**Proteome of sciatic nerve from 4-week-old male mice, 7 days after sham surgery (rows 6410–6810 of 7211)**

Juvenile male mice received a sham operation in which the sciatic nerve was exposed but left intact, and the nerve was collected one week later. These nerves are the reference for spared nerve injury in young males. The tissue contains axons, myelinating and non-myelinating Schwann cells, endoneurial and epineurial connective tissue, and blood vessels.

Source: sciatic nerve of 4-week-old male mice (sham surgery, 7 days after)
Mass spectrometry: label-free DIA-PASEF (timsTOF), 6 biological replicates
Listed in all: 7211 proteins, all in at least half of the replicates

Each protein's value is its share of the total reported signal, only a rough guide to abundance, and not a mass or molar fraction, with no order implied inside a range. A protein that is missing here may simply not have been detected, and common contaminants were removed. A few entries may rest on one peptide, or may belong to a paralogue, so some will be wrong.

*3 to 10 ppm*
Abcg1 (ATP-binding cassette sub-family G member 1); Abhd17b (Alpha/beta hydrolase domain-containing protein 17B); Acacb (Acetyl-CoA carboxylase 2); Adar (Double-stranded RNA-specific adenosine deaminase); Adarb1 (Double-stranded RNA-specific editase 1); Adgrl3 (Adhesion G protein-coupled receptor L3); Agtr2 (Type-2 angiotensin II receptor); Ak4 (Adenylate kinase 4, mitochondrial); Alg13 (UDP-N-acetylglucosamine transferase subunit ALG13); Alg3 (Dol-P-Man:Man(5)GlcNAc(2)-PP-Dol alpha-1,3-mannosyltransferase); Amn1 (Protein AMN1 homolog); Angptl7 (Angiopoietin-related protein 7).
Ankrd27 (Ankyrin repeat domain-containing protein 27); Ano8 (Anoctamin-8); Anxa8 (Annexin A8); Ap4b1 (AP-4 complex subunit beta-1); Ap4e1 (AP-4 complex subunit epsilon-1); Apbb2 (Amyloid beta precursor protein binding family B member 2); Aplf (Aprataxin and PNK-like factor); Arhgap32 (Rho GTPase-activating protein 32); Arl6ip4 (ADP-ribosylation factor-like protein 6-interacting protein 4); Asb3 (Ankyrin repeat and SOCS box protein 3); Atad2 (ATPase family AAA domain-containing protein 2); Atf7 (Cyclic AMP-dependent transcription factor ATF-7).
Atp11a (Phospholipid-transporting ATPase IH); Aven (Cell death regulator Aven); Avl9 (Late secretory pathway protein AVL9 homolog); B4galnt1 (Beta-1,4 N-acetylgalactosaminyltransferase 1); Bace2 (Beta-secretase 2); Baiap2l1 (BAR/IMD domain-containing adapter protein 2-like 1); Bbs7 (BBSome complex member BBS7); Bcl10 (B-cell lymphoma/leukemia 10); Bfar (Bifunctional apoptosis regulator); Bnip3l (BCL2/adenovirus E1B 19 kDa protein-interacting protein 3-like); Brd9 (Bromodomain-containing protein 9); Brix1 (Ribosome biogenesis protein BRX1 homolog).
Btrc/Fbxw11 (F-box/WD repeat-containing protein 1A); C1qtnf5 (Complement C1q tumor necrosis factor-related protein 5); Cacna1s (Voltage-dependent L-type calcium channel subunit alpha-1S); Cactin (Splicing factor Cactin); Camp (Cathelicidin antimicrobial peptide); Cant1 (Soluble calcium-activated nucleotidase 1); Carmil2 (Capping protein, Arp2/3 and myosin-I linker protein 2); Cavin4 (Caveolae-associated protein 4); Ccr1 (C-C chemokine receptor type 1); Cd1d1 (Antigen-presenting glycoprotein CD1d1); Cd300ld3 (CMRF35-like molecule 3); Cdk1 (Cyclin-dependent kinase 1).
Cds1 (Phosphatidate cytidylyltransferase 1); Cerk (Ceramide kinase); Chac2 (Putative glutathione-specific gamma-glutamylcyclotransferase 2); Champ1 (Chromosome alignment-maintaining phosphoprotein 1); Chchd1 (Small ribosomal subunit protein mS37); Chd5 (Chromodomain-helicase-DNA-binding protein 5); Chml (Rab proteins geranylgeranyltransferase component A 2); Chn2 (Beta-chimaerin); Ciao3 (Cytosolic iron-sulfur assembly component 3); Cib1 (Calcium and integrin-binding protein 1); Clca3a1 (Calcium-activated chloride channel regulator 3A-1); Clec11a (C-type lectin domain family 11 member A).
Clec12a (C-type lectin domain family 12 member A); Clvs1/Clvs2 (Clavesin-1); Cnot11 (CCR4-NOT transcription complex subunit 11); Cox16 (Cytochrome c oxidase assembly protein COX16 homolog, mitochondrial); Cpt1b (Carnitine O-palmitoyltransferase 1, muscle isoform); Crocc (Rootletin); Csgalnact2 (Chondroitin sulfate N-acetylgalactosaminyltransferase 2); Cyb5r4 (Cytochrome b5 reductase 4); Cyp2j6 (Cytochrome P450 2J6); Dagla (Diacylglycerol lipase-alpha); Dapk1 (Death-associated protein kinase 1); Dcaf5 (DDB1- and CUL4-associated factor 5).
Dcp1a (mRNA-decapping enzyme 1A); Ddx55 (ATP-dependent RNA helicase DDX55); Dennd2a (DENN domain-containing protein 2A); Depdc5 (GATOR1 complex protein DEPDC5); Dhx8 (ATP-dependent RNA helicase DHX8); Dipk1b (Divergent protein kinase domain 1B); Dlc1 (Rho GTPase-activating protein 7); Dnajb5 (DnaJ homolog subfamily B member 5); Dnal1 (Dynein axonemal light chain 1); Dnmbp (Dynamin-binding protein); Dock4 (Dedicator of cytokinesis protein 4); Dolk (Dolichol kinase).
Dpcd (Protein DPCD); Dtnbp1 (Dysbindin); Dyrk1a/Dyrk1b (Dual specificity tyrosine-phosphorylation-regulated kinase 1A); Efcab14 (EF-hand calcium-binding domain-containing protein 14); Eif4ebp2 (Eukaryotic translation initiation factor 4E-binding protein 2); Elovl7 (Very long chain fatty acid elongase 7); Ep400 (E1A-binding protein p400); Ephb6 (Ephrin type-B receptor 6); Ercc2 (General transcription and DNA repair factor IIH helicase subunit XPD); Ercc4 (DNA repair endonuclease XPF); Ero1b (ERO1-like protein beta); F8a1 (40-kDa huntingtin-associated protein).
Fam107b (Protein FAM107B); Fam50a (Protein FAM50A); Fat4 (Protocadherin Fat 4); Fbln7 (Fibulin-7); Fchsd1 (F-BAR and double SH3 domains protein 1); Fchsd2 (F-BAR and double SH3 domains protein 2); Fes (Tyrosine-protein kinase Fes/Fps); Fgd4 (FYVE, RhoGEF and PH domain-containing protein 4); Fnbp4 (Formin-binding protein 4); Foxo1 (Forkhead box protein O1); Frmd3 (FERM domain-containing protein 3); Gadd45gip1 (Large ribosomal subunit protein mL64).
Galnt14/Galnt16 (Polypeptide N-acetylgalactosaminyltransferase 14); Gdap2 (Ganglioside-induced differentiation-associated protein 2); Gfod2 (Glucose-fructose oxidoreductase domain-containing protein 2); Gfra3 (GDNF family receptor alpha-3); Glt8d2 (Glycosyltransferase 8 domain-containing protein 2); Gng2 (Guanine nucleotide-binding protein G(I)/G(S)/G(O) subunit gamma-2); Gnl3l (Guanine nucleotide-binding protein-like 3-like protein); Gnptg (N-acetylglucosamine-1-phosphotransferase subunit gamma); GOLGA7B (Golgin subfamily A member 7B); Golm1 (Golgi membrane protein 1); Gpr180 (Integral membrane protein GPR180); Gpsm2 (G-protein-signaling modulator 2).
Gramd1b (Protein Aster-B); Gtdc1 (tRNA-queuosine alpha-mannosyltransferase); Gtf2e2 (General transcription factor IIE subunit 2); Gtf2h4 (General transcription factor IIH subunit 4); Gtpbp8 (GTP-binding protein 8); Guf1 (Translation factor Guf1, mitochondrial); Haus5 (HAUS augmin-like complex subunit 5); Hax1 (HCLS1-associated protein X-1); Hdac10 (Polyamine deacetylase HDAC10); Hecw1 (E3 ubiquitin-protein ligase HECW1); Helb (DNA helicase B); Helz2 (3'-5' exoribonuclease HELZ2).
Herc2 (E3 ubiquitin-protein ligase HERC2); Hic1 (Hypermethylated in cancer 1 protein); Hltf (Helicase-like transcription factor); Hmg20a (High mobility group protein 20A); Hps6 (BLOC-2 complex member HPS6); Htra3 (Serine protease HTRA3); Igsf10 (Immunoglobulin superfamily member 10); Imp3 (U3 small nucleolar ribonucleoprotein protein IMP3); Ints11 (Integrator complex subunit 11); Ints12 (Integrator complex subunit 12); Iqcb1 (IQ calmodulin-binding motif-containing protein 1); Iqsec2 (IQ motif and SEC7 domain-containing protein 2).
Irs1 (Insulin receptor substrate 1); Irs2 (Insulin receptor substrate 2); Itgax (Integrin alpha-X); Itpkc (Inositol-trisphosphate 3-kinase C); Jmjd6 (Bifunctional arginine demethylase and lysyl-hydroxylase JMJD6); Jph2 (Junctophilin-2); Jund (Transcription factor JunD); Kctd2 (BTB/POZ domain-containing protein KCTD2); Kctd5 (BTB/POZ domain-containing protein KCTD5); Kctd7 (BTB/POZ domain-containing protein KCTD7); Kdm1b (Lysine-specific histone demethylase 1B); Kdm2a (Lysine-specific demethylase 2A).
Krit1 (Krev interaction trapped protein 1); Krt18/Krt19 (Keratin, type I cytoskeletal 18); Ldb1 (LIM domain-binding protein 1); Leng8 (Leukocyte receptor cluster member 8 homolog); Lias (Lipoyl synthase, mitochondrial); Lig1 (DNA ligase 1); Lipt1 (Lipoyl amidotransferase LIPT1, mitochondrial); Lmo4 (LIM domain transcription factor LMO4); Lpcat4 (Lysophospholipid acyltransferase LPCAT4); Lrp4 (Low-density lipoprotein receptor-related protein 4); Lrp6 (Low-density lipoprotein receptor-related protein 6); Lrrtm4 (Leucine-rich repeat transmembrane neuronal protein 4).
Lurap1 (Leucine rich adaptor protein 1); Ly6h (Lymphocyte antigen 6H); Lysmd1 (LysM and putative peptidoglycan-binding domain-containing protein 1); Mamdc2 (MAM domain-containing protein 2); Map2k5 (Dual specificity mitogen-activated protein kinase kinase 5); Map3k3 (Mitogen-activated protein kinase kinase kinase 3); Mapk11 (Mitogen-activated protein kinase 11); Maz (Myc-associated zinc finger protein); Mcm3ap (Germinal-center associated nuclear protein); Med16 (Mediator of RNA polymerase II transcription subunit 16); Med20 (Mediator of RNA polymerase II transcription subunit 20); Med25 (Mediator of RNA polymerase II transcription subunit 25).
Med30 (Mediator of RNA polymerase II transcription subunit 30); Med4 (Mediator of RNA polymerase II transcription subunit 4); Megf8 (Multiple epidermal growth factor-like domains protein 8); Megf9 (Multiple epidermal growth factor-like domains protein 9); Men1 (Menin); Mgat3 (Beta-1,4-mannosyl-glycoprotein 4-beta-N-acetylglucosaminyltransferase); Minpp1 (Multiple inositol polyphosphate phosphatase 1); Mki67 (Proliferation marker protein Ki-67); Mlf2 (Myeloid leukemia factor 2); Mmp10/Mmp3 (Stromelysin-2); Mmp17 (Matrix metalloproteinase-17); Mocs1 (Molybdenum cofactor biosynthesis protein 1).
Mon1a (Vacuolar fusion protein MON1 homolog A); Mospd1 (Motile sperm domain-containing protein 1); Moxd1 (DBH-like monooxygenase protein 1); Mphosph10 (U3 small nucleolar ribonucleoprotein protein MPP10); Mrpl53 (Large ribosomal subunit protein mL53); Mrps17 (Small ribosomal subunit protein uS17m); Mrps18a (Large ribosomal subunit protein mL66); Mrtfa (Myocardin-related transcription factor A); Mt3 (Metallothionein-3); Mterf2 (Transcription termination factor 2, mitochondrial); Mthfd2l (Bifunctional methylenetetrahydrofolate dehydrogenase/cyclohydrolase 2, mitochondrial); Mtrfr (Mitochondrial translation release factor in rescue).
Mul1 (Mitochondrial ubiquitin ligase activator of NFKB 1); Ncaph (Condensin complex subunit 2); Ncor1 (Nuclear receptor corepressor 1); Ndfip2 (NEDD4 family-interacting protein 2); Ndst1 (Bifunctional heparan sulfate N-deacetylase/N-sulfotransferase 1); Nek3 (Serine/threonine-protein kinase Nek3); Nelfa (Negative elongation factor A); Nfatc4 (Nuclear factor of activated T-cells, cytoplasmic 4); Nme4 (Nucleoside diphosphate kinase, mitochondrial); Nmnat1 (Nicotinamide/nicotinic acid mononucleotide adenylyltransferase 1); Nmnat3 (Nicotinamide/nicotinic acid mononucleotide adenylyltransferase 3); Nol11 (Nucleolar protein 11).
Nol8 (Nucleolar protein 8); Nop14 (Nucleolar protein 14); Npr1 (Atrial natriuretic peptide receptor 1); Nprl3 (GATOR1 complex protein NPRL3); Nr2c1 (Nuclear receptor subfamily 2 group C member 1); Nsmaf (Protein FAN); Nsmce2 (E3 SUMO-protein ligase NSE2); Nt5m (5'(3')-deoxyribonucleotidase, mitochondrial); Ntaq1 (Protein N-terminal glutamine amidohydrolase); Ntng1 (Netrin-G1); Oxnad1 (Oxidoreductase NAD-binding domain-containing protein 1); P4htm (Transmembrane prolyl 4-hydroxylase).
Pak1ip1 (p21-activated protein kinase-interacting protein 1); Pan2 (PAN2-PAN3 deadenylation complex catalytic subunit Pan2); Parp10 (Protein mono-ADP-ribosyltransferase PARP10); Pars2 (Probable proline--tRNA ligase, mitochondrial); Paxip1 (PAX-interacting protein 1); Pde3a (cGMP-inhibited 3',5'-cyclic phosphodiesterase 3A); Pdf (Peptide deformylase, mitochondrial); Peli2 (E3 ubiquitin-protein ligase pellino homolog 2); Pex10 (Peroxisome biogenesis factor 10); Pex11g (Peroxisomal membrane protein 11C); Pex6 (Peroxisomal ATPase PEX6); Phc2/Phc3 (Polyhomeotic-like protein 2).
Phrf1 (PHD and RING finger domain-containing protein 1); Phykpl (5-phosphohydroxy-L-lysine phospho-lyase); Piezo1 (Piezo-type mechanosensitive ion channel component 1); Pigb (GPI alpha-1,2-mannosyltransferase 3); Pigo (GPI ethanolamine phosphate transferase 3, catalytic subunit); Pik3cb (Phosphatidylinositol 4,5-bisphosphate 3-kinase catalytic subunit beta isoform); Pja1 (E3 ubiquitin-protein ligase Praja-1); Pkp4 (Plakophilin-4); Plcl2 (Inactive phospholipase C-like protein 2); Plekhh3 (Pleckstrin homology domain-containing family H member 3); Plpp6 (Polyisoprenoid diphosphate/phosphate phosphohydrolase PLPP6); Plxna2/Plxna4 (Plexin-A2).
Plxnc1 (Plexin-C1); Pola1 (DNA polymerase alpha catalytic subunit); Pold2 (DNA polymerase delta subunit 2); Pold3 (DNA polymerase delta subunit 3); Polr1d (DNA-directed RNA polymerases I and III subunit RPAC2); Polr3c (DNA-directed RNA polymerase III subunit RPC3); Pomgnt1 (Protein O-linked-mannose beta-1,2-N-acetylglucosaminyltransferase 1); Pomk (Protein O-mannose kinase); Pomt2 (Protein O-mannosyl-transferase 2); Pop4 (Ribonuclease P protein subunit p29); Ppp1r10 (Serine/threonine-protein phosphatase 1 regulatory subunit 10); Prag1 (Inactive tyrosine-protein kinase PRAG1).
Prickle2 (Prickle-like protein 2); Prkaa2 (5'-AMP-activated protein kinase catalytic subunit alpha-2); Prxl2c (Peroxiredoxin-like 2C); Ptk2b (Protein-tyrosine kinase 2-beta); Ptpn14/Ptpn21 (Tyrosine-protein phosphatase non-receptor type 14); Ptprn (Receptor-type tyrosine-protein phosphatase-like N); Ptpro (Receptor-type tyrosine-protein phosphatase O); Rab27a (Ras-related protein Rab-27A); Ralgapa2 (Ral GTPase-activating protein subunit alpha-2); Rassf8 (Ras association domain-containing protein 8); Rbfox2 (RNA binding protein fox-1 homolog 2); Rbm19 (Probable RNA-binding protein 19).
Rbmx2 (RNA-binding motif protein, X-linked 2); Rcl1 (RNA 3'-terminal phosphate cyclase-like protein); Rhod (Rho-related GTP-binding protein RhoD); Rictor (Rapamycin-insensitive companion of mTOR); Rnaseh2b (Ribonuclease H2 subunit B); Rnaset2a/Rnaset2b (Ribonuclease T2-A); Rnf121 (E3 ubiquitin ligase Rnf121); Rnf13 (E3 ubiquitin-protein ligase RNF13); Ror1 (Inactive tyrosine-protein kinase transmembrane receptor ROR1); Rpain (RPA-interacting protein); Rpap1 (RNA polymerase II-associated protein 1); Rpp38 (Ribonuclease P protein subunit p38).
S1pr2 (Sphingosine 1-phosphate receptor 2); Sbno1 (Protein strawberry notch homolog 1); Scaf1 (Splicing factor, arginine/serine-rich 19); Scai (Protein SCAI); Scarf2 (Scavenger receptor class F member 2); Scn10a/Scn5a/Scn9a (Sodium channel protein type 10 subunit alpha); Scube1/Scube2 (Signal peptide, CUB and EGF-like domain-containing protein 1); Sdhaf1 (Succinate dehydrogenase assembly factor 1, mitochondrial); Sdk2 (Protein sidekick-2); Sec22a (Vesicle-trafficking protein SEC22a); Sema3c (Semaphorin-3C); Sema4c (Semaphorin-4C).
Sema5a (Semaphorin-5A); Sirt3 (NAD-dependent protein deacetylase sirtuin-3); Skap2 (Src kinase-associated phosphoprotein 2); Slc18a3 (Vesicular acetylcholine transporter); Slc22a18; Slc23a2 (Solute carrier family 23 member 2); Slc25a40 (Mitochondrial glutathione transporter SLC25A40); Slc35b1 (Solute carrier family 35 member B1); Slc35f1 (Solute carrier family 35 member F1); Slc38a7 (Sodium-coupled neutral amino acid transporter 7); Slc7a14 (Solute carrier family 7 member 14); Slc7a6os (Probable RNA polymerase II nuclear localization protein SLC7A6OS).
Slco2b1 (Solute carrier organic anion transporter family member 2B1); Slx9 (Ribosome biogenesis protein SLX9 homolog); Smarcd3 (SWI/SNF-related matrix-associated actin-dependent regulator of chromatin subfamily D member 3); Smcr8 (Guanine nucleotide exchange protein SMCR8); Smtnl2 (Smoothelin-like protein 2); Smug1 (Single-strand selective monofunctional uracil DNA glycosylase); Smurf2 (E3 ubiquitin-protein ligase SMURF2); Sned1 (Sushi, nidogen and EGF-like domain-containing protein 1); Snip1 (Smad nuclear-interacting protein 1); Spata5; Spg11 (Spatacsin); Spire2 (Protein spire homolog 2).
Ssh2 (Protein phosphatase Slingshot homolog 2); Ssh3 (Protein phosphatase Slingshot homolog 3); St3gal1 (CMP-N-acetylneuraminate-beta-galactosamide-alpha-2,3-sialyltransferase 1); Stk19; Sv2b (Synaptic vesicle glycoprotein 2B); Synj2 (Synaptojanin-2); Synpo2l (Synaptopodin 2-like protein); Syt7 (Synaptotagmin-7); Tango6 (Transport and Golgi organization protein 6 homolog); Tasor (Protein TASOR); Tbc1d1 (TBC1 domain family member 1); Tbl3 (Transducin beta-like protein 3).
Tcf25 (Ribosome quality control complex subunit TCF25); Tdp1 (Tyrosyl-DNA phosphodiesterase 1); Tdp2 (Tyrosyl-DNA phosphodiesterase 2); Tefm (Transcription elongation factor, mitochondrial); Tent5a (Terminal nucleotidyltransferase 5A); Terf2ip (Telomeric repeat-binding factor 2-interacting protein 1); Tgs1 (Trimethylguanosine synthase); Thada (tRNA (32-2'-O)-methyltransferase regulator THADA); Tlcd4 (TLC domain-containing protein 4); Tlr2 (Toll-like receptor 2); Tlr7 (Toll-like receptor 7); Tmed8 (Protein TMED8).
Tmem106a (Transmembrane protein 106A); Tmem176b (Transmembrane protein 176B); Tmem233 (Transmembrane protein 233); Tmem41a (Transmembrane protein 41A); Tmem50b (Transmembrane protein 50B); Tnrc6b (Trinucleotide repeat-containing gene 6B protein); Tprkb (EKC/KEOPS complex subunit Tprkb); Trim24 (Transcription intermediary factor 1-alpha); Trp53i11 (Tumor protein p53-inducible protein 11); Tsen34 (tRNA-splicing endonuclease subunit Sen34); Tspan7 (Tetraspanin-7); Ttc8 (Tetratricopeptide repeat protein 8).
Ttc9c (Tetratricopeptide repeat protein 9C); Twsg1 (Twisted gastrulation protein homolog 1); Txnip (Thioredoxin-interacting protein); Tyw1 (S-adenosyl-L-methionine-dependent tRNA 4-demethylwyosine synthase TYW1); Ubap1 (Ubiquitin-associated protein 1); Ube2b (Ubiquitin-conjugating enzyme E2 B); Ube2j2 (Ubiquitin-conjugating enzyme E2 J2); Ubqln4 (Ubiquilin-4); Uck2 (Uridine-cytidine kinase 2); Uhrf2 (E3 ubiquitin-protein ligase UHRF2); Uqcr11 (Cytochrome b-c1 complex subunit 10); Usp11/Usp4 (Ubiquitin carboxyl-terminal hydrolase 11).
Usp30 (Ubiquitin carboxyl-terminal hydrolase 30); Ust (Uronyl 2-sulfotransferase); Virma (Protein virilizer homolog); Wdr3 (WD repeat-containing protein 3); Wdr33 (pre-mRNA 3' end processing protein WDR33); Wdr35 (WD repeat-containing protein 35); Wdr46 (WD repeat-containing protein 46); Wdr75 (WD repeat-containing protein 75); Wiz (Protein Wiz); Wtap (Pre-mRNA-splicing regulator WTAP); Xylb (Xylulose kinase); Yju2 (Splicing factor YJU2).
Zbtb41 (Zinc finger and BTB domain-containing protein 41); Zbtb7a (Zinc finger and BTB domain-containing protein 7A); Zdhhc13 (Palmitoyltransferase ZDHHC13); Zdhhc2 (Palmitoyltransferase ZDHHC2); Zdhhc5 (Palmitoyltransferase ZDHHC5); Zeb1 (Zinc finger E-box-binding homeobox 1); Zer1 (Protein zer-1 homolog); Zfyve16 (Zinc finger FYVE domain-containing protein 16); Zmym2/Zmym5 (Zinc finger MYM-type protein 2); Zmym3 (Zinc finger MYM-type protein 3); Zmym4 (Zinc finger MYM-type protein 4); Znf143 (Zinc finger protein 143).
Znf346 (Zinc finger protein 346); Znf511 (Zinc finger protein 511); Znf592 (Zinc finger protein 592); Znf593 (Zinc finger protein 593); Znf740 (Zinc finger protein 740).